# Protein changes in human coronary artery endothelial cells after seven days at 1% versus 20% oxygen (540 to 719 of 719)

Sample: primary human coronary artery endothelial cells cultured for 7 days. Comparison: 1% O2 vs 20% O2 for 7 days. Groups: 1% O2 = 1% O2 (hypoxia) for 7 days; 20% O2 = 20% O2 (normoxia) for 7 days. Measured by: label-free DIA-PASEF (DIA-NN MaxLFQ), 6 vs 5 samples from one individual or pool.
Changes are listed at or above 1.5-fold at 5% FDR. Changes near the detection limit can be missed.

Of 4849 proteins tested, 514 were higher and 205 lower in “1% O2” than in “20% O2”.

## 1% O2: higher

| gene | protein id | fold change |
| --- | --- | --- |
| HS2ST1 | Q7LGA3 | 1.8× |
| SIRPA | P78324 | 1.8× |
| WBP2 | Q969T9 | 1.8× |
| VAMP8 | Q9BV40 | 1.8× |
| ATP1B3 | P54709 | 1.8× |
| CST3 | P01034 | 1.8× |
| PTPRG | P23470 | 1.8× |
| CARD16 | Q5EG05 | 1.8× |
| PRKACB | P22694 | 1.8× |
| DDX31 | Q9H8H2 | 1.8× |
| FKBP9 | O95302 | 1.8× |
| CTHRC1 | Q96CG8 | 1.8× |
| EFNB2 | P52799 | 1.8× |
| KCTD12 | Q96CX2 | 1.8× |
| LAMTOR2 | Q9Y2Q5 | 1.8× |
| FUT11 | Q495W5 | 1.8× |
| LNPEP | Q9UIQ6 | 1.8× |
| ATP6V1G1 | O75348 | 1.8× |
| SYPL1 | Q16563 | 1.8× |
| VAMP7 | P51809 | 1.8× |
| GBA1 | P04062 | 1.8× |
| EPHB4 | P54760 | 1.8× |
| GALNT7 | Q86SF2 | 1.8× |
| SLC12A4 | Q9UP95 | 1.8× |
| YIPF4 | Q9BSR8 | 1.8× |
| ITGA5 | P08648 | 1.8× |
| TMEM30A | Q9NV96 | 1.8× |
| TXNDC15 | Q96J42 | 1.7× |
| IDH1 | O75874 | 1.7× |
| RAB5B | P61020 | 1.7× |
| ARHGEF28 | Q8N1W1 | 1.7× |
| ATRN | O75882 | 1.7× |
| B3GLCT | Q6Y288 | 1.7× |
| SLC25A29 | Q8N8R3 | 1.7× |
| ACO1 | P21399 | 1.7× |
| PLXNA2 | O75051 | 1.7× |
| PTX3 | P26022 | 1.7× |
| TK2 | O00142 | 1.7× |
| NOTCH1 | P46531 | 1.7× |
| BASP1 | P80723 | 1.7× |
| S1PR1 | P21453 | 1.7× |
| UBTD2/UBTD1 | Q8WUN7 | 1.7× |
| ARL8A/ARL8B | Q96BM9 | 1.7× |
| SLC16A3 | O15427 | 1.7× |
| IGFBP7 | Q16270 | 1.7× |
| ATP6V1B1/ATP6V1B2 | P15313 | 1.7× |
| DBI | P07108 | 1.7× |
| ITGB5 | P18084 | 1.7× |
| CDH5 | P33151 | 1.7× |
| TM9SF1 | O15321 | 1.7× |
| IREB2 | P48200 | 1.7× |
| PECAM1 | P16284 | 1.7× |
| SLC39A7 | Q92504 | 1.7× |
| F11R | Q9Y624 | 1.7× |
| CMTM6 | Q9NX76 | 1.7× |
| ATP6V1E1 | P36543 | 1.7× |
| PDCD4 | Q53EL6 | 1.7× |
| PTPRF | P10586 | 1.7× |
| SOD2 | P04179 | 1.7× |
| RETREG3 | Q86VR2 | 1.7× |
| UBTD1 | Q9HAC8 | 1.7× |
| DIPK2A | Q8NDZ4 | 1.7× |
| FAR1 | Q8WVX9 | 1.7× |
| CD59 | P13987 | 1.7× |
| ITGA10 | O75578 | 1.7× |
| TCIRG1 | Q13488 | 1.7× |
| ADGRL4 | Q9HBW9 | 1.7× |
| ATP6V1D | Q9Y5K8 | 1.7× |
| YIPF3 | Q9GZM5 | 1.7× |
| SLC12A7 | Q9Y666 | 1.7× |
| MMUT | P22033 | 1.7× |
| RIGI | O95786 | 1.7× |
| ATP6V1B2 | P21281 | 1.7× |
| CACNA2D1 | P54289 | 1.7× |
| DNAJC3 | Q13217 | 1.7× |
| ATP6AP2 | O75787 | 1.6× |
| LAP3 | P28838 | 1.6× |
| ABCC1 | P33527 | 1.6× |
| MAN1B1 | Q9UKM7 | 1.6× |
| MGAT2 | Q10469 | 1.6× |
| ACP2 | P11117 | 1.6× |
| COL5A2 | P05997 | 1.6× |
| GNE | Q9Y223 | 1.6× |
| DCUN1D4 | Q92564 | 1.6× |
| DAAM1 | Q9Y4D1 | 1.6× |
| ELOVL5 | Q9NYP7 | 1.6× |
| SCARF1 | Q14162 | 1.6× |
| PEAR1 | Q5VY43 | 1.6× |
| LIPA | P38571 | 1.6× |
| POR | P16435 | 1.6× |
| GNAS | P63092 | 1.6× |
| RAB43 | Q86YS6 | 1.6× |
| ACLY | P53396 | 1.6× |
| ACSS2 | Q9NR19 | 1.6× |
| ARVCF | O00192 | 1.6× |
| MAFF | Q9ULX9 | 1.6× |
| LACTB | P83111 | 1.6× |
| SCAMP3 | O14828 | 1.6× |
| PSAP | P07602 | 1.6× |
| RRAS2 | P62070 | 1.6× |
| SNAP23 | O00161 | 1.6× |
| LAMTOR1 | Q6IAA8 | 1.6× |
| ERO1A | Q96HE7 | 1.6× |
| ATP6AP1 | Q15904 | 1.6× |
| SORBS2 | O94875 | 1.6× |
| SLC25A1 | P53007 | 1.6× |
| GMPR | P36959 | 1.6× |
| GALNT2 | Q10471 | 1.6× |
| RAB22A | Q9UL26 | 1.6× |
| SLC16A1 | P53985 | 1.6× |
| CHP1 | Q99653 | 1.6× |
| FYCO1 | Q9BQS8 | 1.6× |
| GALNT1 | Q10472 | 1.6× |
| GOT1 | P17174 | 1.6× |
| PSEN1 | P49768 | 1.6× |
| HLA-C | P10321 | 1.6× |
| SLC27A4 | Q6P1M0 | 1.6× |
| GNAQ | P50148 | 1.6× |
| RAB4B | P61018 | 1.6× |
| LAMTOR4 | Q0VGL1 | 1.6× |
| COL6A1 | P12109 | 1.6× |
| OS9 | Q13438 | 1.6× |
| SCAMP2 | O15127 | 1.6× |
| ATP6V1A | P38606 | 1.6× |
| FGF2 | P09038 | 1.6× |
| CANX | P27824 | 1.6× |
| RAB18 | Q9NP72 | 1.6× |
| ATP6V1C1 | P21283 | 1.6× |
| LARP4 | Q71RC2 | 1.6× |
| CAPN5 | O15484 | 1.6× |
| EOGT | Q5NDL2 | 1.6× |
| WWC3 | Q9ULE0 | 1.6× |
| NNMT | P40261 | 1.6× |
| AACS | Q86V21 | 1.6× |
| ADAM17 | P78536 | 1.6× |
| CD58 | P19256 | 1.6× |
| ANO6 | Q4KMQ2 | 1.6× |
| HSPA5 | P11021 | 1.6× |
| MCCC1 | Q96RQ3 | 1.6× |
| RAP2A/RAP2B/RAP2C | P10114 | 1.6× |
| GLCE | O94923 | 1.6× |
| SEL1L | Q9UBV2 | 1.6× |
| NCEH1 | Q6PIU2 | 1.6× |
| TFRC | P02786 | 1.5× |
| ITGB1 | P05556 | 1.5× |
| TM9SF3 | Q9HD45 | 1.5× |
| CSNK1G2/CSNK1G1/CSNK1G3 | P78368 | 1.5× |
| ARL6IP1 | Q15041 | 1.5× |
| C1QTNF3 | Q9BXJ4 | 1.5× |
| HLA-A | P04439 | 1.5× |
| GCLC | P48506 | 1.5× |
| RGS3 | P49796 | 1.5× |
| SCAMP1 | O15126 | 1.5× |
| TMEM165 | Q9HC07 | 1.5× |
| PCK2 | Q16822 | 1.5× |
| PGRMC2 | O15173 | 1.5× |
| DNAJB12 | Q9NXW2 | 1.5× |
| TM9SF2 | Q99805 | 1.5× |
| VPS37C | A5D8V6 | 1.5× |
| SUMF1 | Q8NBK3 | 1.5× |
| CTNNB1 | P35222 | 1.5× |
| VPS41 | P49754 | 1.5× |
| TMEM87A | Q8NBN3 | 1.5× |
| SLC12A9 | Q9BXP2 | 1.5× |
| ACSL4 | O60488 | 1.5× |
| HSD17B12 | Q53GQ0 | 1.5× |
| TAX1BP3 | O14907 | 1.5× |
| FAM3C | Q92520 | 1.5× |
| MYO1D | O94832 | 1.5× |
| MYH10 | P35580 | 1.5× |
| ARHGAP35 | Q9NRY4 | 1.5× |
| VAMP2/VAMP3 | P63027 | 1.5× |
| DNAJC10 | Q8IXB1 | 1.5× |
| TOR1A | O14656 | 1.5× |
| PTPRA | P18433 | 1.5× |
| CD200 | P41217 | 1.5× |
| HYOU1 | Q9Y4L1 | 1.5× |
| ISG15 | P05161 | 1.5× |
| LGALS8 | O00214 | 1.5× |
| GFPT1 | Q06210 | 1.5× |